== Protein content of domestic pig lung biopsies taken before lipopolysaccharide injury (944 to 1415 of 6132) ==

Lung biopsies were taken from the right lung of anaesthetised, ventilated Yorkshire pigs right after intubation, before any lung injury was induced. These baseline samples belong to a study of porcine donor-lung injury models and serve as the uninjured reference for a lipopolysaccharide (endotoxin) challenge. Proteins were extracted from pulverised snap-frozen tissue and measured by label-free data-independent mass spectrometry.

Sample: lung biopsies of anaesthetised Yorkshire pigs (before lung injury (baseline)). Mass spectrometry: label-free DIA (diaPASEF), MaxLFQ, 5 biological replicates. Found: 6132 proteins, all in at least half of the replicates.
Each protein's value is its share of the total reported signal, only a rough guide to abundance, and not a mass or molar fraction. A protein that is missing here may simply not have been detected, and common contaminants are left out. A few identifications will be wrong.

944. PTGS1, Prostaglandin G/H synthase 1 isoform 1	0.019%
945. MOB1A, MOB kinase activator 1A	0.018%
946. TCP1, T-complex protein 1 subunit alpha	0.018%
947. MGAM, Maltase-glucoamylase	0.018%
948. ACADS, Acyl-CoA dehydrogenase short chain	0.018%
949. ALCAM, Activated leukocyte cell adhesion molecule	0.018%
950. COL1A2, Collagen type I alpha 2 chain	0.018%
951. ACE, Angiotensin-converting enzyme	0.018%
952. PSPC1, Paraspeckle component 1	0.018%
953. TPP1, Tripeptidyl-peptidase 1	0.018%
954. DYSF, Dysferlin	0.018%
955. NEXN, Far upstream element-binding protein 1 isoform X9	0.018%
956. PSMC2, Proteasome 26S subunit, ATPase 2	0.018%
957. FH, Fumarate hydratase, mitochondrial	0.018%
958. DHDH, Trans-1,2-dihydrobenzene-1,2-diol dehydrogenase	0.018%
959. GNPDA1, Glucosamine-6-phosphate isomerase	0.018%
960. MAPK1, Mitogen-activated protein kinase	0.018%
961. PSMA5, Proteasome subunit alpha type	0.018%
962. SLC25A13, Solute carrier family 25 member 13	0.018%
963. SACM1L, Phosphatidylinositol-3-phosphatase SAC1	0.018%
964. EPPK1, Epiplakin	0.018%
965. IPO5, Importin 5	0.018%
966. USO1, USO1 vesicle transport factor	0.018%
967. PAFAH1B3, Platelet activating factor acetylhydrolase 1b catalytic subunit 3	0.018%
968. HK3, hexokinase	0.018%
969. SLC44A1, Choline transporter-like protein	0.018%
970. SNX9, Sorting nexin	0.018%
971. UBE2I, UBC core domain-containing protein	0.018%
972. SNX2, Sorting nexin-2	0.018%
973. COL6A5, Collagen type VI alpha 5 chain	0.018%
974. DDX3X, RNA helicase	0.018%
975. LRRC59, Leucine rich repeat containing 59	0.018%
976. PACSIN2, Protein kinase C and casein kinase substrate in neurons 2	0.018%
977. MAT2A, S-adenosylmethionine synthase	0.018%
978. SFTPD, Pulmonary surfactant-associated protein D	0.018%
979. PDHA1, Pyruvate dehydrogenase E1 component subunit alpha, somatic form, mitochondrial	0.018%
980. GPD2, Glycerol-3-phosphate dehydrogenase	0.018%
981. FETUB, Fetuin B	0.018%
982. PFKP, ATP-dependent 6-phosphofructokinase	0.018%
983. ATP6V1A, H(+)-transporting two-sector ATPase	0.018%
984. NACA, NAC-A/B domain-containing protein	0.018%
985. MAPRE1, Microtubule associated protein RP/EB family member 1	0.018%
986. EEF1B2, Elongation factor 1-beta	0.018%
987. REEP5, Receptor expression-enhancing protein	0.018%
988. SRSF7, Serine and arginine rich splicing factor 7	0.018%
989. PTPRC, protein-tyrosine-phosphatase	0.018%
990. GMFG, Glia maturation factor	0.018%
991. CD68, Macrosialin isoform A	0.018%
992. OAS1, 2'-5'-oligoadenylate synthase 1	0.018%
993. PSMF1, Proteasome inhibitor PI31 subunit	0.018%
994. PPA1, inorganic diphosphatase	0.018%
995. TAPBP, TAP binding protein	0.018%
996. DDX1, ATP-dependent RNA helicase	0.018%
997. PPP1CB, Serine/threonine-protein phosphatase PP1-beta catalytic subunit	0.017%
998. EPB42, Erythrocyte membrane protein band 4.2	0.017%
999. NDUFB4, NADH dehydrogenase [ubiquinone] 1 beta subcomplex subunit 4	0.017%
1000. MOBKL3, MOB-like protein phocein	0.017%
1001. SF1, Splicing factor 1	0.017%
1002. CTSC, Dipeptidyl peptidase 1	0.017%
1003. VASP, Vasodilator-stimulated phosphoprotein	0.017%
1004. RUVBL2, RuvB-like helicase	0.017%
1005. ARAP1, ArfGAP with RhoGAP domain, ankyrin repeat and PH domain 1	0.017%
1006. OTUB1, Ubiquitin thioesterase	0.017%
1007. RAP2C, Ras-related protein Rap-2	0.017%
1008. MOGS, Mannosyl-oligosaccharide glucosidase	0.017%
1009. HMOX1, Heme oxygenase 1	0.017%
1010. C5, Complement C5	0.017%
1011. FTH1, Ferritin	0.017%
1012. ETF1, Eukaryotic peptide chain release factor subunit 1	0.017%
1013. ALDH6A1, Aldehyde dehydrogenase 6 family member A1	0.017%
1014. PARP1, Poly [ADP-ribose] polymerase	0.017%
1015. CKAP4, Cytoskeleton associated protein 4	0.017%
1016. SERPINF1, Serpin family F member 1	0.017%
1017. BUB3, BUB3 mitotic checkpoint protein	0.017%
1018. RAB6B, RAB6B, member RAS onco family	0.017%
1019. CLDN5, Claudin	0.017%
1020. CD109, CD109 antigen isoform 1 preproprotein	0.017%
1021. TOP2B, DNA topoisomerase 2	0.017%
1022. EHD4, EH domain containing 4	0.017%
1023. RHOG, Rho-related GTP-binding protein RhoG	0.017%
1024. ALDH3A2, Aldehyde dehydrogenase 3 family member A2	0.017%
1025. RTN4, Reticulon	0.017%
1026. UQCRC1, Cytochrome b-c1 complex subunit 1, mitochondrial	0.017%
1027. CRYZ, Quinone oxidoreductase	0.017%
1028. TWF2, Twinfilin actin binding protein 2	0.017%
1029. SPCS3, Signal peptidase complex subunit 3	0.017%
1030. PRKAR2A, Protein kinase cAMP-dependent type II regulatory subunit alpha	0.017%
1031. MAN1A1, Mannosyl-oligosaccharide 1,2-alpha-mannosidase IA	0.017%
1032. CMAS, N-acylneuraminate cytidylyltransferase	0.017%
1033. NIPSNAP3B, Nipsnap homolog 3B	0.017%
1034. NHLRC2, NHL repeat containing 2	0.017%
1035. GPNMB, Glycoprotein nmb	0.017%
1036. THBD, Thrombomodulin	0.017%
1037. LAMP2, Lysosomal associated membrane protein 2	0.017%
1038. PTGR1, Prostaglandin reductase 1	0.017%
1039. CHI3L1, Chitinase 3 like 1	0.017%
1040. RAB22A, RAB22A, member RAS oncogene family	0.017%
1041. CAMK2D, Calcium/calmodulin-dependent protein kinase type II subunit delta	0.017%
1042. A0A287BEE6	0.017%
1043. MAGOH, Mago homolog, exon junction complex subunit	0.017%
1044. ISOC1, Isochorismatase domain-containing protein 1	0.017%
1045. SNU13, Ribonucloprotein	0.017%
1046. DNM2, dynamin GTPase	0.017%
1047. GAR1, H/ACA ribonucleoprotein complex subunit	0.016%
1048. PSMD13, 26S proteasome non-ATPase regulatory subunit 13	0.016%
1049. PSMC6, Proteasome 26S subunit, ATPase 6	0.016%
1050. BDH2, 3-hydroxybutyrate dehydrogenase 2	0.016%
1051. LMAN2, Lectin, mannose binding 2	0.016%
1052. TUBB2A, Tubulin beta chain	0.016%
1053. PAK2, non-specific serine/threonine protein kinase	0.016%
1054. PSMC1, 26S protease regulatory subunit 4	0.016%
1055. CA3, Carbonic anhydrase 3	0.016%
1056. BCAT2, Branched-chain-amino-acid aminotransferase, mitochondrial	0.016%
1057. CZIB, CXXC motif containing zinc binding protein	0.016%
1058. CYBRD1, Cytochrome b reductase 1	0.016%
1059. IDH3A, Isocitrate dehydrogenase	0.016%
1060. IAH1, Isoamyl acetate-hydrolyzing esterase 1 homolog	0.016%
1061. ISYNA1, Inositol-3-phosphate synthase 1	0.016%
1062. GPLD1, Phosphatidylinositol-glycan-specific phospholipase D	0.016%
1063. PSMC5, 26S proteasome regulatory subunit 8	0.016%
1064. PRPF19, Pre-mRNA-processing factor 19	0.016%
1065. PICALM, Phosphatidylinositol-binding clathrin assembly protein	0.016%
1066. MACF1, Microtubule actin crosslinking factor 1	0.016%
1067. PDHB, Pyruvate dehydrogenase E1 component subunit beta	0.016%
1068. ADD3, Adducin 3	0.016%
1069. NIT2, Nitrilase family member 2	0.016%
1070. LANCL1, LanC like 1	0.016%
1071. FKBP4, peptidylprolyl isomerase	0.016%
1072. KYAT3, Kynurenine aminotransferase 3	0.016%
1073. APRT, Adenine phosphoribosyltransferase	0.016%
1074. DYNC1I2, Dynein cytoplasmic 1 intermediate chain 2	0.016%
1075. A0A5G2QLL1	0.016%
1076. NAP1L4, Nucleosome assembly protein 1 like 4	0.016%
1077. SLC2A3, Solute carrier family 2, facilitated glucose transporter member 3	0.016%
1078. CEP128, Centrosomal protein 128	0.016%
1079. PRCP, Prolylcarboxypeptidase	0.016%
1080. LOC110258309, C1q domain-containing protein	0.016%
1081. SNX5, Sorting nexin	0.016%
1082. BANF1, BAF nuclear assembly factor 1	0.016%
1083. PPP3CA, Serine/threonine-protein phosphatase	0.016%
1084. CHMP2A, Charged multivesicular body protein 2A	0.016%
1085. GSR, Glutathione reductase	0.016%
1086. ACY1, Aminoacylase-1	0.016%
1087. A0A075B7J0, Ig-like domain-containing protein	0.016%
1088. KIF5B, Kinesin-like protein	0.016%
1089. NUP93, Nuclear pore complex protein Nup93	0.016%
1090. RAB25, RAB25, member RAS onco family	0.016%
1091. MYBBP1A, MYB binding protein 1a	0.016%
1092. SIPA1, Signal-induced proliferation-associated 1	0.016%
1093. CD2AP, SH3 domain-containing kinase-binding protein 1	0.016%
1094. PRMT1, type I protein arginine methyltransferase	0.016%
1095. OLFML1, Olfactomedin-like domain-containing protein	0.016%
1096. RPS15, Small ribosomal subunit protein uS19	0.016%
1097. EMILIN1, Elastin microfibril interfacer 1	0.016%
1098. CTBP1, C-terminal binding protein 1	0.016%
1099. PPL, Periplakin	0.016%
1100. UQCRFS1, Ubiquinol-cytochrome c reductase, Rieske iron-sulfur polypeptide 1	0.016%
1101. RPLP1, Ribosomal protein lateral stalk subunit P1	0.016%
1102. ENAH, ENAH actin regulator	0.016%
1103. CISD2, CDGSH iron-sulfur domain-containing protein 2	0.016%
1104. CSNK2A1, Casein kinase II subunit alpha	0.016%
1105. NDUFS1, NADH-ubiquinone oxidoreductase 75 kDa subunit, mitochondrial	0.015%
1106. SNCG, Gamma-synuclein	0.015%
1107. ATP2B4, Calcium-transporting ATPase	0.015%
1108. TMX1, Thioredoxin related transmembrane protein 1	0.015%
1109. DDX21, RNA helicase	0.015%
1110. LIMCH1, LIM and calponin homology domains 1	0.015%
1111. CALCRL, Calcitonin gene-related peptide type 1 receptor	0.015%
1112. PSMD5, 26S proteasome non-ATPase regulatory subunit 5	0.015%
1113. GOT1, Aspartate aminotransferase, cytoplasmic	0.015%
1114. SNRPA, U1 small nuclear ribonucleoprotein A	0.015%
1115. PRDX4, Peroxiredoxin 4	0.015%
1116. PLBD1, Phospholipase B-like	0.015%
1117. RPS23, 40S ribosomal protein S23	0.015%
1118. EHD3, EH domain containing 3	0.015%
1119. PCOLCE, Procollagen C-endopeptidase enhancer	0.015%
1120. AIFM1, Apoptosis-inducing factor 1, mitochondrial	0.015%
1121. PGAM2, Phosphoglycerate mutase	0.015%
1122. PSMD9, 26S proteasome non-ATPase regulatory subunit 9	0.015%
1123. PDCD10, Programmed cell death 10	0.015%
1124. LAMB1, Laminin subunit beta 1	0.015%
1125. OAT, Ornithine aminotransferase, mitochondrial	0.015%
1126. HIBADH, 3-hydroxyisobutyrate dehydrogenase, mitochondrial	0.015%
1127. TPD52L2, TPD52 like 2	0.015%
1128. TST, Sulfurtransferase	0.015%
1129. ACSF2, Medium-chain acyl-CoA ligase ACSF2, mitochondrial	0.015%
1130. RTCB, RNA-splicing ligase RtcB homolog	0.015%
1131. G3BP1, Ras GTPase-activating protein-binding protein 1	0.015%
1132. LSP1, Lymphocyte specific protein 1	0.015%
1133. S100A8, Protein S100	0.015%
1134. ACAT2, Acetyl-CoA acetyltransferase 2	0.015%
1135. ADAM10, Disintegrin and metalloproteinase domain-containing protein 10	0.015%
1136. HDLBP, High density lipoprotein binding protein	0.015%
1137. STAT3, Signal transducer and activator of transcription 3	0.015%
1138. ITGA3, Integrin subunit alpha 3	0.015%
1139. RPS6KA1, Ribosomal protein S6 kinase	0.015%
1140. SBDS, Ribosome maturation protein SBDS	0.015%
1141. GPD1L, Glycerol-3-phosphate dehydrogenase	0.015%
1142. GSS, Glutathione synthetase	0.015%
1143. PCCB, Propionyl-CoA carboxylase beta chain, mitochondrial	0.015%
1144. NDUFS3, NADH dehydrogenase [ubiquinone] iron-sulfur protein 3, mitochondrial	0.015%
1145. GORASP2, Golgi reassembly stacking protein 2	0.015%
1146. MYO1D, Myosin ID	0.015%
1147. GNA13, G protein subunit alpha 13	0.015%
1148. COPE, Coatomer subunit epsilon	0.015%
1149. YARS1, Tyrosine--tRNA ligase	0.015%
1150. DNASE2, Deoxyribonuclease-2-alpha	0.015%
1151. NUDC, Nuclear migration protein nudC	0.015%
1152. HCLS1, Hematopoietic cell-specific Lyn substrate 1	0.015%
1153. SAFB, Scaffold attachment factor B	0.015%
1154. LOC110261685, Chromobox protein homolog 3 isoform X1	0.015%
1155. PRPS1, ribose-phosphate diphosphokinase	0.015%
1156. RBP1, Retinol binding protein 1	0.015%
1157. PLSCR1, Phospholipid scramblase	0.015%
1158. Jup, Junction plakoglobin	0.015%
1159. RANBP2, RAN binding protein 2	0.015%
1160. ABCA3, ATP binding cassette subfamily A member 3	0.015%
1161. PITPNA, Phosphatidylinositol transfer protein alpha isoform	0.015%
1162. NUTF2, Nuclear transport factor 2	0.015%
1163. A0A5G2Q9R1	0.015%
1164. A0A8W4FNF1, Tankyrase 1-binding protein C-terminal domain-containing protein	0.015%
1165. LYPLA1, Acyl-protein thioesterase 1	0.015%
1166. EIF1AX, Eukaryotic translation initiation factor 4C	0.015%
1167. FLOT1, Flotillin-1	0.015%
1168. PRPF8, Pre-mRNA processing factor 8	0.015%
1169. F1STC3, Ig-like domain-containing protein	0.015%
1170. FDPS, Farnesyl pyrophosphate synthase	0.015%
1171. PXN, Paxillin	0.015%
1172. NDUFS2, NADH dehydrogenase [ubiquinone] iron-sulfur protein 2, mitochondrial	0.015%
1173. KANK2, KN motif and ankyrin repeat domains 2	0.015%
1174. TNPO1, Transportin 1	0.014%
1175. RBM14, RNA binding motif protein 14	0.014%
1176. CYP7B1, Cytochrome P450 family 7 subfamily B member 1	0.014%
1177. HMGA1, High mobility group protein HMG-I/HMG-Y	0.014%
1178. RCC1, Regulator of chromosome condensation 1	0.014%
1179. LMO7, LIM domain 7	0.014%
1180. ERAP1, Aminopeptidase	0.014%
1181. EML2, EMAP like 2	0.014%
1182. EIF6, Eukaryotic translation initiation factor 6	0.014%
1183. HNRNPUL1, Heteroous nuclear ribonucleoprotein U like 1	0.014%
1184. GNA11, G protein subunit alpha 11	0.014%
1185. NDUFA13, NADH dehydrogenase [ubiquinone] 1 alpha subcomplex subunit 13	0.014%
1186. TOR1AIP1, Torsin 1A interacting protein 1	0.014%
1187. POR, NADPH--cytochrome P450 reductase	0.014%
1188. EIF2S1, Eukaryotic translation initiation factor 2 subunit 1	0.014%
1189. NDUFB10, NADH dehydrogenase [ubiquinone] 1 beta subcomplex subunit 10	0.014%
1190. MTCH1, Mitochondrial carrier 1	0.014%
1191. MAT2B, Methionine adenosyltransferase 2 subunit beta	0.014%
1192. SUN2, Sad1 and UNC84 domain containing 2	0.014%
1193. PGLS, 6-phosphogluconolactonase	0.014%
1194. VPS25, Vacuolar protein-sorting-associated protein 25	0.014%
1195. FAU, Small ribosomal subunit protein eS30	0.014%
1196. SNX3, Sorting nexin-3	0.014%
1197. SPCS2, Signal peptidase complex subunit 2	0.014%
1198. DNAJA2, DnaJ heat shock protein family (Hsp40) member A2	0.014%
1199. FKBP10, peptidylprolyl isomerase	0.014%
1200. RO60, Ro60, Y RNA binding protein	0.014%
1201. ATG3, Ubiquitin-like-conjugating enzyme ATG3	0.014%
1202. UTRN, Utrophin	0.014%
1203. NAPRT1, Nicotinate phosphoribosyltransferase	0.014%
1204. ATP6V1B2, Vacuolar proton pump subunit B	0.014%
1205. TBCA, Tubulin-specific chaperone A	0.014%
1206. NIPSNAP2, Nipsnap homolog 2	0.014%
1207. MYDGF, Myeloid derived growth factor	0.014%
1208. HTT, Huntingtin	0.014%
1209. TRAM1, Translocation associated membrane protein 1	0.014%
1210. LAMP1, Lysosomal associated membrane protein 1	0.014%
1211. TJP2, Tight junction protein 2	0.014%
1212. PFN2, Profilin	0.014%
1213. ARHGEF2, Rho guanine nucleotide exchange factor 2	0.014%
1214. WARS1, Tryptophan--tRNA ligase, cytoplasmic	0.014%
1215. SPTB, Spectrin beta chain	0.014%
1216. GLB1, Beta-galactosidase	0.014%
1217. MRC2, Mannose receptor C type 2	0.014%
1218. ACTL6A, Actin like 6A	0.014%
1219. MTHFD1, C-1-tetrahydrofolate synthase, cytoplasmic	0.014%
1220. PSMA2, Proteasome subunit alpha type-2	0.014%
1221. C8G, Complement C8 gamma chain	0.014%
1222. DAG1, Dystroglycan 1	0.014%
1223. RPIA, Ribose-5-phosphate isomerase	0.014%
1224. PSMB9, Proteasome subunit beta	0.014%
1225. ACOT9, Acyl-CoA thioesterase 9	0.014%
1226. GNG12, Guanine nucleotide-binding protein subunit gamma	0.014%
1227. EIF4G1, Eukaryotic translation initiation factor 4 gamma 1	0.014%
1228. ARRB1, Arrestin beta 1	0.014%
1229. PDLIM2, PDZ and LIM domain 2	0.014%
1230. EPRS1, Bifunctional glutamate/proline--tRNA ligase	0.014%
1231. SMARCC2, SWI/SNF related, matrix associated, actin dependent regulator of chromatin subfamily c member 2	0.014%
1232. NSFL1C, NSFL1 cofactor p47	0.014%
1233. C9, Complement C9	0.014%
1234. PDCD6, Programmed cell death 6	0.014%
1235. LIPA, Lipase A, lysosomal acid type	0.014%
1236. MECP2, Methyl-CpG binding protein 2	0.014%
1237. BPGM, Phosphoglycerate mutase	0.014%
1238. BSG, Basigin	0.014%
1239. NDRG2, Protein NDRG2	0.014%
1240. EMD, Emerin	0.014%
1241. TACSTD1, Epithelial cell adhesion molecule	0.014%
1242. A0A5G2QJ53	0.014%
1243. VAMP3, Vesicle associated membrane protein 3	0.014%
1244. SH3GL1, SH3 domain containing GRB2 like 1, endophilin A2	0.014%
1245. RBM3, RNA binding motif protein 3	0.014%
1246. EIF4A2, ATP-dependent RNA helicase	0.014%
1247. VPS29, Vacuolar protein sorting-associated protein 29	0.014%
1248. FAH, Fumarylacetoacetase	0.014%
1249. PLPP3, Phospholipid phosphatase 3	0.014%
1250. CYFIP2, Cytoplasmic FMR1-interacting protein	0.014%
1251. DDB1, DNA damage-binding protein 1	0.014%
1252. TAP1, ABC-type antigen peptide transporter	0.014%
1253. PSMB4, Proteasome subunit beta	0.014%
1254. UBE2M, Ubiquitin conjugating enzyme E2 M	0.014%
1255. EMP3, Epithelial membrane protein 3	0.014%
1256. NAGK, N-acetyl-D-glucosamine kinase	0.014%
1257. COL15A1, Collagen type XV alpha 1 chain	0.014%
1258. CNRIP1, CB1 cannabinoid receptor-interacting protein 1	0.014%
1259. A0A8W4FMG3, Ig-like domain-containing protein	0.014%
1260. STXBP2, Syntaxin binding protein 2	0.014%
1261. FTL, Ferritin	0.014%
1262. CHMP5, Charged multivesicular body protein 5	0.013%
1263. PCNA, Proliferating cell nuclear antigen	0.013%
1264. TAX1BP3, Tax1 binding protein 3	0.013%
1265. TMED7, Transmembrane emp24 domain-containing protein 7	0.013%
1266. CIRBP, Cold-inducible RNA-binding protein	0.013%
1267. COL3A1, Collagen type III alpha 1 chain	0.013%
1268. ACAT1, Acetyl-CoA acetyltransferase 1	0.013%
1269. TRAPPC3, Trafficking protein particle complex subunit	0.013%
1270. SMC1A, Structural maintenance of chromosomes protein	0.013%
1271. SORBS3, Sorbin and SH3 domain containing 3	0.013%
1272. I3LK80	0.013%
1273. CADM1, Cell adhesion molecule 1	0.013%
1274. PUF60, Poly(U)-binding-splicing factor PUF60	0.013%
1275. A0A287A1S4	0.013%
1276. PURB, Purine rich element binding protein B	0.013%
1277. HNMT, Histamine N-methyltransferase	0.013%
1278. GMFB, Glia maturation factor	0.013%
1279. RBM8A, RNA-binding protein 8A	0.013%
1280. PTGES, glutathione transferase	0.013%
1281. CDH1, Cadherin 1	0.013%
1282. SNRPA1, Small nuclear ribonucleoprotein polypeptide A'	0.013%
1283. APPL1, Adaptor protein phosphotyrosine interaction PH domain and leucine zipper containing 1	0.013%
1284. FOLR2, Folate receptor-like domain-containing protein	0.013%
1285. NPL, N-acetylneuraminate lyase	0.013%
1286. HIGD1B, HIG1 hypoxia inducible domain family member 1B	0.013%
1287. DHX15, RNA helicase	0.013%
1288. SLC44A2, Choline transporter-like protein 2	0.013%
1289. SNRPF, Sm protein F	0.013%
1290. ABCB6, ATP-binding cassette sub-family B member 6	0.013%
1291. PSMD11, Proteasome 26S subunit, non-ATPase 11	0.013%
1292. RAD23B, UV excision repair protein RAD23	0.013%
1293. EIF2S2, Eukaryotic translation initiation factor 2 subunit beta	0.013%
1294. LOC100523213, Ig-like domain-containing protein	0.013%
1295. SRC, Tyrosine-protein kinase	0.013%
1296. TRMT112, Multifunctional methyltransferase subunit TRM112-like protein	0.013%
1297. BLMH, Bleomycin hydrolase	0.013%
1298. NSDHL, Sterol-4-alpha-carboxylate 3-dehydrogenase, decarboxylating	0.013%
1299. AP3B1, AP-3 complex subunit beta	0.013%
1300. SNRNP70, U1 small nuclear ribonucleoprotein 70 kDa	0.013%
1301. TES, Testin	0.013%
1302. PTER, Phosphotriesterase-related protein	0.013%
1303. PODN, Podocan	0.013%
1304. ARMC10, Armadillo repeat containing 10	0.013%
1305. DARS1, Aspartate--tRNA ligase, cytoplasmic	0.013%
1306. A0A5G2QNB5	0.013%
1307. ITGAL, Integrin subunit alpha L	0.013%
1308. LSM2, U6 snRNA-associated Sm-like protein LSm2	0.013%
1309. AP1M1, AP-1 complex subunit mu-1	0.013%
1310. TAP2, Antigen peptide transporter 2	0.013%
1311. COX5A, Cytochrome c oxidase subunit 5A, mitochondrial	0.013%
1312. SSR3, Translocon-associated protein subunit gamma	0.013%
1313. SERBP1, Plasminogen activator inhibitor 1 RNA-binding protein isoform 1	0.013%
1314. TTLL12, Tubulin tyrosine ligase like 12	0.013%
1315. DCTN2, Dynactin subunit 2	0.013%
1316. ALAD, Delta-aminolevulinic acid dehydratase	0.013%
1317. CORO7, Coronin	0.013%
1318. ITGA5, Integrin alpha-5	0.013%
1319. BIN1, Bridging integrator 1	0.013%
1320. NDUFC2, NADH dehydrogenase [ubiquinone] 1 subunit C2	0.013%
1321. NDUFA8, NADH dehydrogenase [ubiquinone] 1 alpha subcomplex subunit 8	0.013%
1322. LSM4, U6 snRNA-associated Sm-like protein LSm4	0.013%
1323. ELMO1, Engulfment and cell motility 1	0.013%
1324. ACADVL, Very long-chain specific acyl-CoA dehydrogenase, mitochondrial	0.013%
1325. CCAR2, Cell cycle and apoptosis regulator 2	0.013%
1326. HOPX, Homeodomain-only protein	0.013%
1327. COPB1, Coatomer subunit beta	0.013%
1328. LOC100525572, Ig-like domain-containing protein	0.013%
1329. NAPA, NSF attachment protein alpha	0.013%
1330. SNTB1, Syntrophin beta 1	0.013%
1331. GM2A, Ganglioside GM2 activator	0.013%
1332. PGM3, Phosphoacetylglucosamine mutase	0.013%
1333. RER1, Protein RER1	0.013%
1334. RBM4B, RNA-binding protein 4B	0.013%
1335. CRK, CRK proto-oncogene, adaptor protein	0.013%
1336. CES1, Carboxylic ester hydrolase	0.013%
1337. CHCHD3, Coiled-coil-helix-coiled-coil-helix domain containing 3	0.013%
1338. MPO, Myeloperoxidase	0.013%
1339. PSMD8, 26S proteasome non-ATPase regulatory subunit 8	0.012%
1340. ELOB, Elongin-B	0.012%
1341. STT3B, dolichyl-diphosphooligosaccharide--protein glycotransferase	0.012%
1342. HMOX2, heme oxygenase (biliverdin-producing)	0.012%
1343. AP2S1, AP complex subunit sigma	0.012%
1344. IVD, Isovaleryl-CoA dehydrogenase, mitochondrial	0.012%
1345. DYNC1LI2, Dynein light intermediate chain	0.012%
1346. PLAA, Phospholipase A-2-activating protein isoform 1	0.012%
1347. RAB8A, RAB8A, member RAS onco family	0.012%
1348. DEK, Protein DEK	0.012%
1349. PLCD1, Phosphoinositide phospholipase C	0.012%
1350. KDM5C, [histone H3]-trimethyl-L-lysine(4) demethylase	0.012%
1351. PDCD6IP, Programmed cell death 6 interacting protein	0.012%
1352. EIF3F, Eukaryotic translation initiation factor 3 subunit F	0.012%
1353. BDH1, 3-hydroxybutyrate dehydrogenase 1	0.012%
1354. A0A5G2QXV7	0.012%
1355. PSMD7, Proteasome 26S subunit, non-ATPase 7	0.012%
1356. LONP1, Lon protease homolog, mitochondrial	0.012%
1357. CPM, Carboxypeptidase M	0.012%
1358. CELF2, CUGBP Elav-like family member 2	0.012%
1359. Q69DK8, Complement C1s subcomponent	0.012%
1360. LMAN1, Lectin, mannose binding 1	0.012%
1361. RAB6A, RAB6A, member RAS onco family	0.012%
1362. COX7A1, Cytochrome c oxidase subunit 7A1, mitochondrial	0.012%
1363. U2AF1, U2 small nuclear RNA auxiliary factor 1	0.012%
1364. CD200, CD200 molecule	0.012%
1365. PON1, Paraoxonase	0.012%
1366. ICAM2, Intercellular adhesion molecule N-terminal domain-containing protein	0.012%
1367. PRKCD, protein kinase C	0.012%
1368. CD163, CD163 molecule	0.012%
1369. RCN1, Reticulocalbin-1	0.012%
1370. PSMD1, 26S proteasome non-ATPase regulatory subunit 1	0.012%
1371. SUSD2, Sushi domain containing 2	0.012%
1372. PSMB7, Proteasome subunit beta type-7	0.012%
1373. NAAA, ceramidase	0.012%
1374. SNRNP200, U5 small nuclear ribonucleoprotein 200 kDa helicase	0.012%
1375. CRKL, CRK like proto-onco, adaptor protein	0.012%
1376. LRRC57, Leucine rich repeat containing 57	0.012%
1377. PPM1G, Protein phosphatase 1G	0.012%
1378. LTBP4, Latent-transforming growth factor beta-binding protein 4	0.012%
1379. ATOX1, Copper transport protein ATOX1	0.012%
1380. GRHPR, Glyoxylate and hydroxypyruvate reductase	0.012%
1381. ITIH3, Inter-alpha-trypsin inhibitor heavy chain 3	0.012%
1382. MRI1, Methylthioribose-1-phosphate isomerase	0.012%
1383. FCER1G, High affinity immunoglobulin epsilon receptor subunit gamma	0.012%
1384. SERPINB10, Serpin family B member 10	0.012%
1385. LOC110258364, LIM zinc-binding domain-containing protein	0.012%
1386. PFKL, 6-phosphofructokinase	0.012%
1387. IFI30, Gamma-interferon-inducible-lysosomal thiol reductase	0.012%
1388. UBA5, Ubiquitin-like modifier-activating enzyme 5	0.012%
1389. TMBIM6, Bax inhibitor 1	0.012%
1390. C8A, Complement C8 alpha chain	0.012%
1391. IDI1, isopentenyl-diphosphate Delta-isomerase	0.012%
1392. FAP, Fibroblast activation protein alpha	0.012%
1393. CALM3, Calmodulin 3	0.012%
1394. PTPN6, Tyrosine-protein phosphatase non-receptor type	0.012%
1395. FBL, Fibrillarin	0.012%
1396. GBE1, 1,4-alpha-glucan branching enzyme 1	0.012%
1397. ANKFY1, Ankyrin repeat and FYVE domain containing 1	0.012%
1398. GNB4, G protein subunit beta 4	0.012%
1399. ATP6V0D1, V-type proton ATPase subunit	0.012%
1400. NAGA, Alpha-galactosidase	0.012%
1401. NMT1, Glycylpeptide N-tetradecanoyltransferase	0.012%
1402. ECI1, Enoyl-CoA delta isomerase 1	0.012%
1403. KARS1, Lysine--tRNA ligase	0.012%
1404. COL4A1, Collagen type IV alpha 1 chain	0.012%
1405. PIGR, Polymeric immunoglobulin receptor	0.012%
1406. EIF4A3, Eukaryotic initiation factor 4A-III	0.012%
1407. ACAA2, 3-ketoacyl-CoA thiolase, mitochondrial	0.012%
1408. A0A286ZKR5	0.012%
1409. SAMM50, SAMM50 sorting and assembly machinery component	0.012%
1410. RRAGC, Ras-related GTP-binding protein	0.012%
1411. UGDH, UDP-glucose 6-dehydrogenase	0.012%
1412. DIAPH1, Diaphanous related formin 1	0.012%
1413. MTAP, S-methyl-5'-thioadenosine phosphorylase	0.012%
1414. SEC61G, Protein transport protein Sec61 subunit gamma	0.012%
1415. ITPA, Inosine triphosphate pyrophosphatase	0.012%